Proximity labelling around the AP-3 adaptor complex in Plasmodium falciparum blood stages (N-terminal miniTurbo)

Asexual blood-stage malaria parasites carried an FKBP-tagged AP-3 mu subunit. Rapalog was used to attach an FRB-fused miniTurbo biotin ligase, here on the N-terminal side, to the complex. Biotinylated proteins were isolated with streptavidin after a short biotin pulse from cultures with and without rapalog.

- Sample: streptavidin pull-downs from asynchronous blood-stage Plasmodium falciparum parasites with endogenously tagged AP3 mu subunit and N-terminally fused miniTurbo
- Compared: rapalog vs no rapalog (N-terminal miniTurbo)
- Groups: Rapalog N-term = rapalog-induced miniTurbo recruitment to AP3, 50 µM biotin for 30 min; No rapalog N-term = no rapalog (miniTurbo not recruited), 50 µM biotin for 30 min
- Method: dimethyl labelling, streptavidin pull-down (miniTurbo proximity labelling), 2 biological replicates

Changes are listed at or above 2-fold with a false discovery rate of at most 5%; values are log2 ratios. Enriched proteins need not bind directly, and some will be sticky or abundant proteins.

Of 789 proteins tested, 3 were enriched.

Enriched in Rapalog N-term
AP-3 complex subunit delta, putative (PF3D7_0808100): +4.1, 2/2 agree, q=0.007; AP-3 complex subunit beta, putative (PF3D7_0613500): +3.7, 2/2 agree, q=0.007; ATP-dependent 6-phosphofructokinase (PF3D7_0915400): +3.2, 2/2 agree, q=0.007.

AP-3 delta and beta subunits are the clearest enrichments. ATP-dependent 6-phosphofructokinase is also enriched, and it rises with rapalog in parallel experiments on other adaptors, so it may reflect recruitment of the ligase in general rather than AP-3 specifically.